## Protein content of human pancreatic neuroendocrine neoplasm tissue (FFPE) [1-249 of 6979]

Pancreatic neuroendocrine neoplasms are tumours arising from hormone-producing cells of the pancreas, and they vary widely in behaviour and outcome. Sections of formalin-fixed, paraffin-embedded tumour tissue from patients were digested with a single-pot solid-phase bead method and measured by tandem mass tag mass spectrometry. Whole sections contain tumour cells together with surrounding stroma, blood vessels and any adjacent pancreas.

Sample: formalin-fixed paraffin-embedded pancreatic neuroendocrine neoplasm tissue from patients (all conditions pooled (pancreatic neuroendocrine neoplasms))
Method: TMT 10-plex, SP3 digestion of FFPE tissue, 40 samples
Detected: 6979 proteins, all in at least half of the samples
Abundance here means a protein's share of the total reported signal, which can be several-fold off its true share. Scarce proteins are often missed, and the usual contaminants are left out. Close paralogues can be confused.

gene	share (%)	seen in
COL6A3	0.76	40/40
PLEC	0.72	40/40
MYH9	0.71	40/40
AHNAK	0.6	40/40
ACTG1	0.6	26/40
FLNA	0.6	40/40
GAPDH	0.56	40/40
H2BC12	0.47	40/40
VIM	0.44	40/40
TLN1	0.42	40/40
DYNC1H1	0.4	40/40
KRT8	0.39	40/40
FBN1	0.38	40/40
PKM	0.37	40/40
ATP5F1A	0.36	40/40
HSPA8	0.34	40/40
COL1A1	0.34	40/40
VCL	0.34	40/40
HSPG2	0.34	40/40
LMNA	0.33	40/40
SPTAN1	0.33	40/40
ACTN4	0.32	40/40
PGK1	0.32	40/40
H4C1	0.3	40/40
HSPA5	0.3	40/40
EEF1A1	0.29	40/40
HSP90B1	0.29	40/40
H3C1	0.29	32/40
ENO1	0.28	40/40
FLNB	0.28	40/40
P4HB	0.28	40/40
HSPA9	0.27	40/40
TUBB4B	0.27	40/40
MSN	0.26	40/40
TUBA1A	0.25	32/40
SPTBN1	0.25	40/40
HNRNPK	0.25	40/40
HSP90AB1	0.25	40/40
RRBP1	0.24	40/40
PDIA3	0.24	40/40
HSP90AA1	0.24	40/40
NCL	0.23	40/40
HNRNPM	0.23	40/40
H1-4	0.23	40/40
MAP1B	0.22	40/40
MAP4	0.22	40/40
COL6A1	0.22	40/40
HNRNPA2B1	0.22	40/40
PRDX2	0.21	40/40
ANXA6	0.21	40/40
MYH11	0.21	40/40
C3	0.21	40/40
YWHAE	0.2	40/40
LMNB2	0.2	40/40
CLTC	0.2	40/40
SFPQ	0.2	40/40
VCP	0.2	40/40
ALDOA	0.2	40/40
FN1	0.2	40/40
COL14A1	0.2	40/40
CHGB	0.19	40/40
LAMC1	0.19	40/40
PRKDC	0.19	40/40
ATP5F1B	0.18	40/40
KRT18	0.18	40/40
TPI1	0.18	40/40
NONO	0.18	40/40
CPE	0.18	40/40
EEF2	0.17	40/40
KTN1	0.17	40/40
TKT	0.17	40/40
POSTN	0.17	40/40
GPI	0.17	40/40
ACLY	0.17	40/40
ATP1A1	0.17	40/40
COL1A2	0.17	40/40
MYL6	0.17	40/40
APOA1	0.17	40/40
ALDH1A1	0.16	40/40
DSP	0.16	40/40
CALD1	0.16	40/40
YWHAZ	0.16	40/40
NUMA1	0.16	40/40
CHGA	0.16	40/40
GANAB	0.16	40/40
UBA1	0.16	40/40
LAMB1	0.16	40/40
HNRNPU	0.16	40/40
FGA	0.16	40/40
CKAP4	0.16	40/40
BGN	0.15	40/40
IQGAP1	0.15	40/40
MYH10	0.15	40/40
CCT8	0.15	40/40
ANXA2	0.15	40/40
CKB	0.14	40/40
HSPD1	0.14	40/40
LUM	0.14	40/40
PDIA4	0.14	40/40
GLUD1	0.14	40/40
PPIB	0.14	40/40
SERPINA1	0.14	40/40
YWHAG	0.14	40/40
MDH2	0.14	40/40
HSPA1A	0.13	40/40
COL6A2	0.13	40/40
RPN1	0.13	40/40
ACTN1	0.13	40/40
LAMA5	0.13	40/40
TAGLN	0.12	40/40
MATR3	0.12	40/40
HSPB1	0.12	40/40
IMMT	0.12	40/40
RPS3A	0.12	40/40
LMNB1	0.12	40/40
TPM1	0.12	40/40
KRT19	0.12	40/40
ILF3	0.12	40/40
MDH1	0.12	40/40
PPL	0.11	40/40
XRCC6	0.11	40/40
MYH14	0.11	40/40
SND1	0.11	40/40
RBMX	0.11	40/40
DPYSL2	0.11	40/40
KHSRP	0.11	40/40
DHX9	0.11	40/40
PYGB	0.11	40/40
FGG	0.11	40/40
TALDO1	0.11	40/40
VAT1	0.11	40/40
TNC	0.11	40/40
C4B	0.11	40/40
STIP1	0.11	40/40
HSPE1	0.1	40/40
ACO2	0.1	40/40
HSPA4	0.1	40/40
CAND1	0.1	40/40
NSF	0.1	40/40
YWHAH	0.1	40/40
NPM1	0.1	40/40
XRCC5	0.1	40/40
PGAM1	0.1	40/40
RPL5	0.1	40/40
EIF3A	0.1	40/40
RPS4X	0.1	40/40
HNRNPL	0.1	40/40
TPR	0.099	40/40
IGHG1	0.099	40/40
RPL4	0.098	40/40
CCT5	0.098	40/40
TCP1	0.096	40/40
MVP	0.096	40/40
HYOU1	0.096	40/40
RPS3	0.096	40/40
FASN	0.095	40/40
PDIA6	0.095	40/40
ADAR	0.095	40/40
HNRNPC	0.095	40/40
LRPPRC	0.094	40/40
CCT7	0.094	40/40
HP1BP3	0.094	40/40
TRIM28	0.094	40/40
PPP2R1A	0.094	40/40
LAMB2	0.093	40/40
EZR	0.093	40/40
NNT	0.093	40/40
PDCD6IP	0.093	40/40
RPL13A	0.093	40/40
DCN	0.093	40/40
HDLBP	0.091	40/40
LTA4H	0.091	40/40
PEBP1	0.09	40/40
PRKCSH	0.09	40/40
EPRS1	0.09	40/40
CTNNA1	0.09	40/40
HDGF	0.089	40/40
TPM2	0.089	40/40
IDH1	0.088	40/40
SCGN	0.088	40/40
PABPC1	0.088	40/40
CALR	0.087	40/40
EEA1	0.087	40/40
IGKC	0.087	40/40
RPS10	0.087	40/40
TNXB	0.087	40/40
CCT2	0.086	40/40
AGRN	0.086	40/40
MACF1	0.086	40/40
TGFBI	0.086	40/40
CANX	0.085	40/40
DDX39B	0.085	40/40
RPL6	0.085	40/40
HNRNPUL2	0.085	40/40
BCAP31	0.085	40/40
COL12A1	0.085	40/40
CAP1	0.085	40/40
SAFB	0.084	40/40
DDX1	0.084	40/40
AKAP12	0.083	40/40
S100A6	0.083	40/40
PRPF8	0.083	40/40
RPS23	0.083	40/40
RPL7A	0.081	40/40
RPS2	0.081	40/40
CLU	0.081	40/40
CFL1	0.08	40/40
EMILIN1	0.08	40/40
DLD	0.08	40/40
FGB	0.08	40/40
RTCB	0.08	40/40
IGHA1	0.079	40/40
TNS1	0.079	40/40
LDHA	0.079	40/40
AARS1	0.079	40/40
LASP1	0.078	40/40
GC	0.078	40/40
PARK7	0.078	40/40
PFN1	0.078	40/40
RPL8	0.077	40/40
HK1	0.077	40/40
IGHG3	0.076	40/40
ATP2A2	0.076	40/40
TPM4	0.076	40/40
ACTA2	0.076	40/40
ATP5F1C	0.076	40/40
CTNNB1	0.076	40/40
PHB2	0.076	40/40
HP	0.076	40/40
HADHB	0.076	40/40
PRELP	0.075	40/40
RPL7	0.075	40/40
RPL3	0.075	40/40
HNRNPH2	0.075	40/40
LDHB	0.075	40/40
WDR1	0.074	40/40
COL3A1	0.074	40/40
SEPTIN9	0.074	40/40
DDX17	0.074	40/40
YWHAQ	0.073	40/40
ALDH9A1	0.073	40/40
FH	0.073	40/40
CTTN	0.073	40/40
SF3B1	0.072	40/40
EEF1G	0.072	40/40
AK3	0.072	40/40
CKMT1A	0.072	40/40
DCTN1	0.072	40/40
RANBP2	0.072	40/40

Extracellular matrix proteins such as collagen VI and I chains, fibrillin-1 and perlecan rank near the top, alongside smooth muscle myosin-11. Both point to stroma and vessel walls within the sections. Cytoskeletal proteins (plectin, non-muscle myosin-9, filamin-A, vimentin, keratin 8) and glycolytic enzymes (GAPDH, pyruvate kinase, phosphoglycerate kinase 1, alpha-enolase) are also prominent; very large proteins yield many peptides and may be favoured when intensities are summed.